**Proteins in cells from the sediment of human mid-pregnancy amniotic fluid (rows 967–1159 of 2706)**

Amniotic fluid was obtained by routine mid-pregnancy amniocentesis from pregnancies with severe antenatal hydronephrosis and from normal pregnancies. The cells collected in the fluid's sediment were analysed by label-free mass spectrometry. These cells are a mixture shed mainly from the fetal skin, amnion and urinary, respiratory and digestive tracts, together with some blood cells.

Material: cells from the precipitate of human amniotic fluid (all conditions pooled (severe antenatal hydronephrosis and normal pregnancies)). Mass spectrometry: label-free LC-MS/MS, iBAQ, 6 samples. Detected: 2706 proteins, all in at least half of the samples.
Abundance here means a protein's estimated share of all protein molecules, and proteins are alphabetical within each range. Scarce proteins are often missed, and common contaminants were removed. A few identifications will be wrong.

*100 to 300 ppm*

| Gene | Protein id | Description |
| --- | --- | --- |
| ACTL6A | O96019 | Actin-like protein 6A |
| AP2B1 | P63010 | AP-2 complex subunit beta |
| CAVIN3 | Q969G5 | Caveolae-associated protein 3 |
| CPNE3 | O75131 | Copine-3 |
| DHCR7 | Q9UBM7 | 7-dehydrocholesterol reductase |
| DPYSL3 | Q14195 | Dihydropyrimidinase-related protein 3 |
| EIF3I | Q13347 | Eukaryotic translation initiation factor 3 subunit I |
| EPCAM | P16422 | Epithelial cell adhesion molecule |
| FLNC | Q14315 | Filamin-C |
| GATD3 | P0DPI2 | Glutamine amidotransferase-like class 1 domain-containing protein 3, mitochondrial |
| HEXB | P07686 | Beta-hexosaminidase subunit beta |
| LBR | Q14739 | Delta(14)-sterol reductase LBR |
| MAP4 | P27816 | Microtubule-associated protein 4 |
| MGLL | Q99685 | Monoglyceride lipase |
| MUC2 | Q02817 | Mucin-2 |
| MYH14 | Q7Z406 | Myosin-14 |
| MYO1C | O00159 | Unconventional myosin-Ic |
| NDUFS7 | O75251 | NADH dehydrogenase [ubiquinone] iron-sulfur protein 7, mitochondrial |
| NPTN | Q9Y639 | Neuroplastin |
| PEA15 | Q15121 | Astrocytic phosphoprotein PEA-15 |
| PSMA2 | P25787 | Proteasome subunit alpha type-2 |
| PTPN1 | P18031 | Tyrosine-protein phosphatase non-receptor type 1 |
| RALB | P11234 | Ras-related protein Ral-B |
| SDHC | Q99643 | Succinate dehydrogenase cytochrome b560 subunit, mitochondrial |
| SNRPA1 | P09661 | U2 small nuclear ribonucleoprotein A' |
| SRSF6 | Q13247 | Serine/arginine-rich splicing factor 6 |
| SSB | P05455 | Lupus La protein |
| STX7 | O15400 | Syntaxin-7 |
| TAX1BP3 | O14907 | Tax1-binding protein 3 |
| TM9SF4 | Q92544 | Transmembrane 9 superfamily member 4 |
| TPR | P12270 | Nucleoprotein TPR |
| UBE2I | P63279 | SUMO-conjugating enzyme UBC9 |

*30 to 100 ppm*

| Gene name | Protein id | Protein name |
| --- | --- | --- |
| ACAD9 | Q9H845 | Complex I assembly factor ACAD9, mitochondrial |
| ACLY | P53396 | ATP-citrate synthase |
| ADPGK | Q9BRR6 | ADP-dependent glucokinase |
| AIMP1 | Q12904 | Aminoacyl tRNA synthase complex-interacting multifunctional protein 1 |
| AKR1A1 | P14550 | Aldo-keto reductase family 1 member A1 |
| ALDH2 | P05091 | Aldehyde dehydrogenase, mitochondrial |
| ANP32B | Q92688 | Acidic leucine-rich nuclear phosphoprotein 32 family member B |
| AP2M1 | Q96CW1 | AP-2 complex subunit mu |
| ARCN1 | P48444 | Coatomer subunit delta |
| ARHGAP1 | Q07960 | Rho GTPase-activating protein 1 |
| ARL6IP1 | Q15041 | ADP-ribosylation factor-like protein 6-interacting protein 1 |
| ARPC1A | Q92747 | Actin-related protein 2/3 complex subunit 1A |
| ATAD3A | Q9NVI7 | ATPase family AAA domain-containing protein 3A |
| BCAT2 | O15382 | Branched-chain-amino-acid aminotransferase, mitochondrial |
| BCLAF1 | Q9NYF8 | Bcl-2-associated transcription factor 1 |
| CD82 | P27701 | CD82 antigen |
| CDIPT | O14735 | CDP-diacylglycerol--inositol 3-phosphatidyltransferase |
| CLPP | Q16740 | ATP-dependent Clp protease proteolytic subunit, mitochondrial |
| CNP | P09543 | 2',3'-cyclic-nucleotide 3'-phosphodiesterase |
| COA3 | Q9Y2R0 | Cytochrome c oxidase assembly factor 3 homolog, mitochondrial |
| COL1A1 | P02452 | Collagen alpha-1(I) chain |
| COPB1 | P53618 | Coatomer subunit beta |
| COPZ1 | P61923 | Coatomer subunit zeta-1 |
| COX6A1 | P12074 | Cytochrome c oxidase subunit 6A1, mitochondrial |
| DDRGK1 | Q96HY6 | DDRGK domain-containing protein 1 |
| DDT/DDTL | P30046 | D-dopachrome decarboxylase |
| DDX1 | Q92499 | ATP-dependent RNA helicase DDX1 |
| DEGS1 | O15121 | Sphingolipid delta(4)-desaturase DES1 |
| DERL1 | Q9BUN8 | Derlin-1 |
| DHX15 | O43143 | ATP-dependent RNA helicase DHX15 |
| DIABLO | Q9NR28 | Diablo IAP-binding mitochondrial protein |
| DLAT | P10515 | Dihydrolipoyllysine-residue acetyltransferase component of pyruvate dehydrogenase complex, mitochondrial |
| DNAJA1 | P31689 | DnaJ homolog subfamily A member 1 |
| DPM1 | O60762 | Dolichol-phosphate mannosyltransferase subunit 1 |
| DYNC1H1 | Q14204 | Cytoplasmic dynein 1 heavy chain 1 |
| EBNA1BP2 | Q99848 | Probable rRNA-processing protein EBP2 |
| EIF1/EIF1B | P41567 | Eukaryotic translation initiation factor 1 |
| EIF3F | O00303 | Eukaryotic translation initiation factor 3 subunit F |
| EMC2 | Q15006 | ER membrane protein complex subunit 2 |
| EPRS1 | P07814 | Bifunctional glutamate/proline--tRNA ligase |
| EPS8L2 | Q9H6S3 | Epidermal growth factor receptor kinase substrate 8-like protein 2 |
| ERG28 | Q9UKR5 | Ergosterol biosynthetic protein 28 homolog |
| ETF1 | P62495 | Eukaryotic peptide chain release factor subunit 1 |
| F11R | Q9Y624 | Junctional adhesion molecule A |
| FAF2 | Q96CS3 | FAS-associated factor 2 |
| FASN | P49327 | Fatty acid synthase |
| FLOT1 | O75955 | Flotillin-1 |
| FTL | P02792 | Ferritin light chain |
| GAR1 | Q9NY12 | H/ACA ribonucleoprotein complex subunit 1 |
| GDPD3 | Q7L5L3 | Lysophospholipase D GDPD3 |
| GLRX | P35754 | Glutaredoxin-1 |
| GNS | P15586 | N-acetylglucosamine-6-sulfatase |
| GPD2 | P43304 | Glycerol-3-phosphate dehydrogenase, mitochondrial |
| GPX8 | Q8TED1 | Probable glutathione peroxidase 8 |
| HCCS | P53701 | Holocytochrome c-type synthase |
| HIBADH | P31937 | 3-hydroxyisobutyrate dehydrogenase, mitochondrial |
| HNRNPUL1 | Q9BUJ2 | Heterogeneous nuclear ribonucleoprotein U-like protein 1 |
| HPCAL1/HPCA | P37235 | Hippocalcin-like protein 1 |
| HSDL2 | Q6YN16 | Hydroxysteroid dehydrogenase-like protein 2 |
| IARS1 | P41252 | Isoleucine--tRNA ligase, cytoplasmic |
| IDH3A | P50213 | Isocitrate dehydrogenase [NAD] subunit alpha, mitochondrial |
| IGF2BP2 | Q9Y6M1 | Insulin-like growth factor 2 mRNA-binding protein 2 |
| IGHG1 | P0DOX5 | Immunoglobulin gamma-1 heavy chain |
| ILVBL | A1L0T0 | 2-hydroxyacyl-CoA lyase 2 |
| ITGA2 | P17301 | Integrin alpha-2 |
| KARS1 | Q15046 | Lysine--tRNA ligase |
| KPNA2 | P52292 | Importin subunit alpha-1 |
| KRT7 | P08729 | Keratin, type II cytoskeletal 7 |
| LACTB | P83111 | Serine beta-lactamase-like protein LACTB, mitochondrial |
| LAMB1 | P07942 | Laminin subunit beta-1 |
| LAMC1 | P11047 | Laminin subunit gamma-1 |
| LIMA1 | Q9UHB6 | LIM domain and actin-binding protein 1 |
| MACROH2A2 | Q9P0M6 | Core histone macro-H2A.2 |
| MAPRE1 | Q15691 | Microtubule-associated protein RP/EB family member 1 |
| MCCC2 | Q9HCC0 | Methylcrotonoyl-CoA carboxylase beta chain, mitochondrial |
| MICOS13 | Q5XKP0 | MICOS complex subunit MIC13 |
| MMP14 | P50281 | Matrix metalloproteinase-14 |
| MOGS | Q13724 | Mannosyl-oligosaccharide glucosidase |
| MRPL13 | Q9BYD1 | Large ribosomal subunit protein uL13m |
| MRPL53 | Q96EL3 | Large ribosomal subunit protein mL53 |
| MRPS14 | O60783 | Small ribosomal subunit protein uS14m |
| MRPS18B | Q9Y676 | Small ribosomal subunit protein mS40 |
| MRPS22 | P82650 | Small ribosomal subunit protein mS22 |
| MT-CYB | P00156 | Cytochrome b |
| MTHFD1L | Q6UB35 | Monofunctional C1-tetrahydrofolate synthase, mitochondrial |
| NDUFA11 | Q86Y39 | NADH dehydrogenase [ubiquinone] 1 alpha subcomplex subunit 11 |
| NDUFS8 | O00217 | NADH dehydrogenase [ubiquinone] iron-sulfur protein 8, mitochondrial |
| NIFK | Q9BYG3 | MKI67 FHA domain-interacting nucleolar phosphoprotein |
| NUP62 | P37198 | Nuclear pore glycoprotein p62 |
| PAFAH1B1 | P43034 | Platelet-activating factor acetylhydrolase IB subunit beta |
| PDLIM5 | Q96HC4 | PDZ and LIM domain protein 5 |
| PHGDH | O43175 | D-3-phosphoglycerate dehydrogenase |
| PICALM | Q13492 | Phosphatidylinositol-binding clathrin assembly protein |
| PLD3 | Q8IV08 | 5'-3' exonuclease PLD3 |
| PMPCA | Q10713 | Mitochondrial-processing peptidase subunit alpha |
| PMPCB | O75439 | Mitochondrial-processing peptidase subunit beta |
| POLR2L | P62875 | DNA-directed RNA polymerases I, II, and III subunit RPABC5 |
| PRAF2 | O60831 | PRA1 family protein 2 |
| PRKDC | P78527 | DNA-dependent protein kinase catalytic subunit |
| PRXL2A | Q9BRX8 | Peroxiredoxin-like 2A |
| PSMC1 | P62191 | 26S proteasome regulatory subunit 4 |
| PSMC2 | P35998 | 26S proteasome regulatory subunit 7 |
| PSMC3 | P17980 | 26S proteasome regulatory subunit 6A |
| PSMC4 | P43686 | 26S proteasome regulatory subunit 6B |
| PSMD12 | O00232 | 26S proteasome non-ATPase regulatory subunit 12 |
| PSMD14 | O00487 | 26S proteasome non-ATPase regulatory subunit 14 |
| PTBP3 | O95758 | Polypyrimidine tract-binding protein 3 |
| PTRH2 | Q9Y3E5 | Peptidyl-tRNA hydrolase 2, mitochondrial |
| PUF60 | Q9UHX1 | Poly(U)-binding-splicing factor PUF60 |
| RAB13 | P51153 | Ras-related protein Rab-13 |
| RAB32 | Q13637 | Ras-related protein Rab-32 |
| RAB3B | P20337 | Ras-related protein Rab-3B |
| RAB5A | P20339 | Ras-related protein Rab-5A |
| RAE1 | P78406 | mRNA export factor RAE1 |
| RAP1A | P62834 | Ras-related protein Rap-1A |
| RARS1 | P54136 | Arginine--tRNA ligase, cytoplasmic |
| RBX1 | P62877 | E3 ubiquitin-protein ligase RBX1 |
| RDH11 | Q8TC12 | Retinol dehydrogenase 11 |
| RRAS2 | P62070 | Ras-related protein R-Ras2 |
| RTRAF | Q9Y224 | RNA transcription, translation and transport factor protein |
| SAMM50 | Q9Y512 | Sorting and assembly machinery component 50 homolog |
| SAP18 | O00422 | Histone deacetylase complex subunit SAP18 |
| SAR1A | Q9NR31 | Small COPII coat GTPase SAR1A |
| SBDS | Q9Y3A5 | Ribosome maturation protein SBDS |
| SCAMP3 | O14828 | Secretory carrier-associated membrane protein 3 |
| SCFD1 | Q8WVM8 | Sec1 family domain-containing protein 1 |
| SCGB3A2 | Q96PL1 | Secretoglobin family 3A member 2 |
| SDF4 | Q9BRK5 | 45 kDa calcium-binding protein |
| SDHB | P21912 | Succinate dehydrogenase [ubiquinone] iron-sulfur subunit, mitochondrial |
| SEC62 | Q99442 | Translocation protein SEC62 |
| SEPTIN9 | Q9UHD8 | Septin-9 |
| SERPINA1 | P01009 | Alpha-1-antitrypsin |
| SERPINB13 | Q9UIV8 | Serpin B13 |
| SF3A3 | Q12874 | Splicing factor 3A subunit 3 |
| SLC16A1 | P53985 | Monocarboxylate transporter 1 |
| SLC7A5 | Q01650 | Large neutral amino acids transporter small subunit 1 |
| SLPI | P03973 | Antileukoproteinase |
| SMS | P52788 | Spermine synthase |
| SNRNP200 | O75643 | U5 small nuclear ribonucleoprotein 200 kDa helicase |
| SNRPB2 | P08579 | U2 small nuclear ribonucleoprotein B'' |
| SOAT1 | P35610 | Sterol O-acyltransferase 1 |
| SPTLC1 | O15269 | Serine palmitoyltransferase 1 |
| SRI | P30626 | Sorcin |
| SRSF5 | Q13243 | Serine/arginine-rich splicing factor 5 |
| SYNJ2BP | P57105 | Synaptojanin-2-binding protein |
| TBRG4 | Q969Z0 | FAST kinase domain-containing protein 4 |
| TMBIM1 | Q969X1 | Protein lifeguard 3 |
| TMED3 | Q9Y3Q3 | Transmembrane emp24 domain-containing protein 3 |
| TRA2A | Q13595 | Transformer-2 protein homolog alpha |
| TRMT10C | Q7L0Y3 | tRNA methyltransferase 10 homolog C |
| TSN | Q15631 | Translin |
| TSPAN6 | O43657 | Tetraspanin-6 |
| TXNDC17 | Q9BRA2 | Thioredoxin domain-containing protein 17 |
| TXNL1 | O43396 | Thioredoxin-like protein 1 |
| UGDH | O60701 | UDP-glucose 6-dehydrogenase |
| VARS1 | P26640 | Valine--tRNA ligase |
| VKORC1L1 | Q8N0U8 | Vitamin K epoxide reductase complex subunit 1-like protein 1 |
| VPS26A | O75436 | Vacuolar protein sorting-associated protein 26A |
| VPS35 | Q96QK1 | Vacuolar protein sorting-associated protein 35 |
| WDR12 | Q9GZL7 | Ribosome biogenesis protein WDR12 |
| ZNF326 | Q5BKZ1 | DBIRD complex subunit ZNF326 |